**LOC_Os11g07910 – Transmembrane 9 superfamily member, Oryza sativa**

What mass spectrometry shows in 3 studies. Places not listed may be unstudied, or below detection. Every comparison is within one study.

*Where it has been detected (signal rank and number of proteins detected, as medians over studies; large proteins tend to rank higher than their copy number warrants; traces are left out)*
leaf (Oryza sativa with Magnaporthe oryzae) | no. 630 of 2300 (1 study)
shoot | no. 1600 of 4300 (1 study)
shoot (Oryza sativa with Rhizoctonia solani) | no. 1800 of 4300 (1 study)
leaf | no. 3900 of 6600 (2 studies, 1500 to 6300)